# CADM1 (Cell adhesion molecule 1), Macaca mulatta [A0A1D5RGN2]

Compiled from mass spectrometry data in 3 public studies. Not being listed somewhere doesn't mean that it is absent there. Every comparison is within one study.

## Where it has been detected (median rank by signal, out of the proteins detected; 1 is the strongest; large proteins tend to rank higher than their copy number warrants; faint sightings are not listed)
* cerebrospinal fluid — rank 250 of 750 (1 study)
* entorhinal cortex — rank 480 of 1300 (1 study)
* primary visual cortex — rank 590 of 1200 (1 study)
* dorsolateral prefrontal cortex — rank 580 of 1100 (1 study)
* seminal plasma — rank 1100 of 1600 (1 study)